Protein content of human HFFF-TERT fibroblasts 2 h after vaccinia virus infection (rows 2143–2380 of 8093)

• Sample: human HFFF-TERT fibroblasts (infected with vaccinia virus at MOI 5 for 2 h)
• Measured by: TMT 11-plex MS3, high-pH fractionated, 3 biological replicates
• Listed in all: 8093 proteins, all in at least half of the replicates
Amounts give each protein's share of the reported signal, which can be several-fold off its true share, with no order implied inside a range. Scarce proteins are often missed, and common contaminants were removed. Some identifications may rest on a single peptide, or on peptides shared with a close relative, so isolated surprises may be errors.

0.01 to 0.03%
gene	name
ABLIM3	Actin-binding LIM protein 3
ACTR1A	Alpha-centractin
ACTR3B	Actin-related protein 3B
ADI1	Acireductone dioxygenase
AFAP1	Actin filament-associated protein 1
AGFG1	Arf-GAP domain and FG repeat-containing protein 1
AIDA	Axin interactor, dorsalization-associated protein
AK3	GTP:AMP phosphotransferase AK3, mitochondrial
AKT2	RAC-beta serine/threonine-protein kinase
ANO6	Anoctamin-6
APPL1	DCC-interacting protein 13-alpha
ARAP1	Arf-GAP with Rho-GAP domain, ANK repeat and PH domain-containing protein 1
ARHGAP21	Rho GTPase-activating protein 21
ARPC5L	Actin-related protein 2/3 complex subunit 5-like protein
ARPIN	Arpin
ATG16L1	Autophagy-related protein 16-1
ATP11C	Phospholipid-transporting ATPase IG
ATP6V1H	V-type proton ATPase subunit H
BCR	Breakpoint cluster region protein
BLVRA	Biliverdin reductase A
BPNT1	3'(2'),5'-bisphosphate nucleotidase 1
BTF3L4	Transcription factor BTF3 homolog 4
BYSL	Bystin
CCDC93	Coiled-coil domain-containing protein 93
CD151	CD151 antigen
CD248	Endosialin
CDC16	Cell division cycle protein 16 homolog
CDC40	Pre-mRNA-processing factor 17
CDK5	Cyclin-dependent kinase 5
CFDP1	Craniofacial development protein 1
CHAMP1	Chromosome alignment-maintaining phosphoprotein 1
CHD1	Chromodomain-helicase-DNA-binding protein 1
CHTOP	Chromatin target of PRMT1 protein
CIAPIN1	Anamorsin
CLCC1	Chloride channel CLIC-like protein 1
CNPY2	Protein canopy homolog 2
COG4	Conserved oligomeric Golgi complex subunit 4
COG5	Conserved oligomeric Golgi complex subunit 5
COL16A1	Collagen alpha-1(XVI) chain
CORO7	Coronin-7
CRAT	Carnitine O-acetyltransferase
CROCC	Rootletin
CSNK2A1	Casein kinase II subunit alpha
CTIF	CBP80/20-dependent translation initiation factor
CTNNA2	Catenin alpha-2
CTNNBL1	Beta-catenin-like protein 1
CWC15	Spliceosome-associated protein CWC15 homolog
DAB2IP	Disabled homolog 2-interacting protein
DAZAP1	DAZ-associated protein 1
DCTN3	Dynactin subunit 3
DHX57	Putative ATP-dependent RNA helicase DHX57
DIP2B	Disco-interacting protein 2 homolog B
EEFSEC	Selenocysteine-specific elongation factor
EFHD1	EF-hand domain-containing protein D1
EMC8	ER membrane protein complex subunit 8
EPG5	Ectopic P granules protein 5 homolog
ERCC6L	DNA excision repair protein ERCC-6-like
EXOC6B	Exocyst complex component 6B
FAM98A	Protein FAM98A
FBLN2	Fibulin-2
FCHSD1	F-BAR and double SH3 domains protein 1
FKBP5	Peptidyl-prolyl cis-trans isomerase FKBP5
FLJ45252	Uncharacterized protein FLJ45252
FMNL3	Formin-like protein 3
GMPPB	Mannose-1-phosphate guanylyltransferase catalytic subunit beta
GNL2	Nucleolar GTP-binding protein 2
GNPAT	Dihydroxyacetone phosphate acyltransferase
GOLGA1	Golgin subfamily A member 1
GPC1	Glypican-1
GRN	Progranulin
GSTM2	Glutathione S-transferase Mu 2
GTF2F2	General transcription factor IIF subunit 2
GYS1	Glycogen [starch] synthase, muscle
HAT1	Histone acetyltransferase type B catalytic subunit
HELLS	Lymphoid-specific helicase
HINT1	Adenosine 5'-monophosphoramidase HINT1
HLA-B	HLA class I histocompatibility antigen, B alpha chain
HMGN2	Non-histone chromosomal protein HMG-17
HNRNPH2	Heterogeneous nuclear ribonucleoprotein H2
HNRNPLL	Heterogeneous nuclear ribonucleoprotein L-like
HPRT1	Hypoxanthine-guanine phosphoribosyltransferase
HSBP1	Heat shock factor-binding protein 1
HSPA4L	Heat shock 70 kDa protein 4L
HSPBP1	Hsp70-binding protein 1
IDH3A	Isocitrate dehydrogenase [NAD] subunit alpha, mitochondrial
IFIT3	Interferon-induced protein with tetratricopeptide repeats 3
IKBKG	NF-kappa-B essential modulator
KIFC1	Kinesin-like protein KIFC1
KPNA2	Importin subunit alpha-1
LARP4B	La-related protein 4B
LAS1L	Ribosomal biogenesis protein LAS1L
LIMS2	LIM and senescent cell antigen-like-containing domain protein 2
LOX	Protein-lysine 6-oxidase
LUC7L	Putative RNA-binding protein Luc7-like 1
MAP3K7	Mitogen-activated protein kinase kinase kinase 7
MAP4K4	Mitogen-activated protein kinase kinase kinase kinase 4
MAPK8	Mitogen-activated protein kinase 8
MAPKAPK2	MAP kinase-activated protein kinase 2
MAPRE2	Microtubule-associated protein RP/EB family member 2
MAVS	Mitochondrial antiviral-signaling protein
MCM3AP	Germinal-center associated nuclear protein
MED12	Mediator of RNA polymerase II transcription subunit 12
METTL3	N(6)-adenosine-methyltransferase catalytic subunit METTL3
MFAP1	Microfibrillar-associated protein 1
MICU1	Calcium uptake protein 1, mitochondrial
MORF4L1	Mortality factor 4-like protein 1
MRPS22	Small ribosomal subunit protein mS22
NAA35	N-alpha-acetyltransferase 35, NatC auxiliary subunit
NCLN	BOS complex subunit NCLN
NDUFAF2	NADH dehydrogenase [ubiquinone] 1 alpha subcomplex assembly factor 2
NDUFB10	NADH dehydrogenase [ubiquinone] 1 beta subcomplex subunit 10
NF1	Neurofibromin
NHLRC2	NHL repeat-containing protein 2
NIT2	Omega-amidase NIT2
NOSIP	Nitric oxide synthase-interacting protein
NXN	Nucleoredoxin
OCRL	Inositol polyphosphate 5-phosphatase OCRL
OS9	Protein OS-9
OTUD4	OTU domain-containing protein 4
P3H4	Endoplasmic reticulum protein SC65
PAF1	RNA polymerase II-associated factor 1 homolog
PAIP1	Polyadenylate-binding protein-interacting protein 1
PBDC1	Protein PBDC1
PCID2	PCI domain-containing protein 2
PCOLCE	Procollagen C-endopeptidase enhancer 1
PDCD5	Programmed cell death protein 5
PDE12	2',5'-phosphodiesterase 12
PDLIM2	PDZ and LIM domain protein 2
PEX14	Peroxisomal membrane protein PEX14
PFDN1	Prefoldin subunit 1
PGRMC1	Membrane-associated progesterone receptor component 1
PHF14	PHD finger protein 14
PHF6	PHD finger protein 6
PIP4K2B	Phosphatidylinositol 5-phosphate 4-kinase type-2 beta
PLCB4	1-phosphatidylinositol 4,5-bisphosphate phosphodiesterase beta-4
PLIN2	Perilipin-2
PMM1	Phosphomannomutase 1
POLR1G	DNA-directed RNA polymerase I subunit RPA34
PPA2	Inorganic pyrophosphatase 2, mitochondrial
PPFIA1	Liprin-alpha-1
PPIF	Peptidyl-prolyl cis-trans isomerase F, mitochondrial
PPIP5K2	Inositol hexakisphosphate and diphosphoinositol-pentakisphosphate kinase 2
PPM1F	Protein phosphatase 1F
PPP4R2	Serine/threonine-protein phosphatase 4 regulatory subunit 2
PRPS2	Ribose-phosphate pyrophosphokinase 2
PSMB2	Proteasome subunit beta type-2
PSMB4	Proteasome subunit beta type-4
PSMD10	26S proteasome non-ATPase regulatory subunit 10
PSME4	Proteasome activator complex subunit 4
PTPA	Serine/threonine-protein phosphatase 2A activator
PURA	Transcriptional activator protein Pur-alpha
PWP1	Periodic tryptophan protein 1 homolog
PYCR2	Pyrroline-5-carboxylate reductase 2
RAB34	Ras-related protein Rab-34
RAB8A	Ras-related protein Rab-8A
RAC1	Ras-related C3 botulinum toxin substrate 1
RALB	Ras-related protein Ral-B
RASA3	Ras GTPase-activating protein 3
RBBP5	Retinoblastoma-binding protein 5
RBCK1	RanBP-type and C3HC4-type zinc finger-containing protein 1
RBM27	RNA-binding protein 27
RBM8A	RNA-binding protein 8A
RDH11	Retinol dehydrogenase 11
REPS1	RalBP1-associated Eps domain-containing protein 1
RIPOR1	Rho family-interacting cell polarization regulator 1
RMDN1	Regulator of microtubule dynamics protein 1
RMDN3	Regulator of microtubule dynamics protein 3
RNF114	E3 ubiquitin-protein ligase RNF114
RNMT	mRNA cap guanine-N(7) methyltransferase
ROBO1	Roundabout homolog 1
RPF2	Ribosome production factor 2 homolog
RPL35	Large ribosomal subunit protein uL29
RPRD2	Regulation of nuclear pre-mRNA domain-containing protein 2
RPS6KA3	Ribosomal protein S6 kinase alpha-3
RUSF1	RUS family member 1
SAP18	Histone deacetylase complex subunit SAP18
SAR1B	Small COPII coat GTPase SAR1B
SDC4	Syndecan-4
SDF4	45 kDa calcium-binding protein
SEC23B	Protein transport protein Sec23B
SEC62	Translocation protein SEC62
SEL1L	Protein sel-1 homolog 1
SEPTIN4	Septin-4
SERPINB1	Leukocyte elastase inhibitor
SF3B6	Splicing factor 3B subunit 6
SH2D4A	SH2 domain-containing protein 4A
SH3PXD2A	SH3 and PX domain-containing protein 2A
SHC1	SHC-transforming protein 1
SIL1	Nucleotide exchange factor SIL1
SLC1A5	Neutral amino acid transporter B(0)
SLFN5	Schlafen family member 5
SLIRP	SRA stem-loop-interacting RNA-binding protein, mitochondrial
SMAD4	Mothers against decapentaplegic homolog 4
SMAP	Small acidic protein
SMARCD2	SWI/SNF-related matrix-associated actin-dependent regulator of chromatin subfamily D member 2
SMG6	Telomerase-binding protein EST1A
SNRPGP15	Putative small nuclear ribonucleoprotein G-like protein 15
SNX18	Sorting nexin-18
SPTBN2	Spectrin beta chain, non-erythrocytic 2
SRSF10	Serine/arginine-rich splicing factor 10
SRSF11	Serine/arginine-rich splicing factor 11
SSH3	Protein phosphatase Slingshot homolog 3
STAM2	Signal transducing adapter molecule 2
STAT6	Signal transducer and activator of transcription 6
STING1	Stimulator of interferon genes protein
STRN3	Striatin-3
STT3B	Dolichyl-diphosphooligosaccharide--protein glycosyltransferase subunit STT3B
STXBP5	Syntaxin-binding protein 5
SYNPO	Synaptopodin
SYNRG	Synergin gamma
TACC3	Transforming acidic coiled-coil-containing protein 3
TAX1BP1	Tax1-binding protein 1
TDRD7	Tudor domain-containing protein 7
TEX2	Testis-expressed protein 2
THOC5	THO complex subunit 5
TIAL1	Nucleolysin TIAR
TMX1	Thioredoxin-related transmembrane protein 1
TP53BP2	Apoptosis-stimulating of p53 protein 2
TRAPPC11	Trafficking protein particle complex subunit 11
TRIM33	E3 ubiquitin-protein ligase TRIM33
TRNT1	CCA tRNA nucleotidyltransferase 1, mitochondrial
TUT7	Terminal uridylyltransferase 7
UBA3	NEDD8-activating enzyme E1 catalytic subunit
UBE2I	SUMO-conjugating enzyme UBC9
UBE2L3	Ubiquitin-conjugating enzyme E2 L3
URI1	Unconventional prefoldin RPB5 interactor 1
VAV2	Guanine nucleotide exchange factor VAV2
VPS11	Vacuolar protein sorting-associated protein 11 homolog
VPS16	Vacuolar protein sorting-associated protein 16 homolog
VPS39	Vam6/Vps39-like protein
VPS45	Vacuolar protein sorting-associated protein 45
WDR43	WD repeat-containing protein 43
WDR48	WD repeat-containing protein 48
XRCC1	DNA repair protein XRCC1
YME1L1	ATP-dependent zinc metalloprotease YME1L1
ZC3H4	Zinc finger CCCH domain-containing protein 4
ZNF512B	Zinc finger protein 512B
ZNFX1	NFX1-type zinc finger-containing protein 1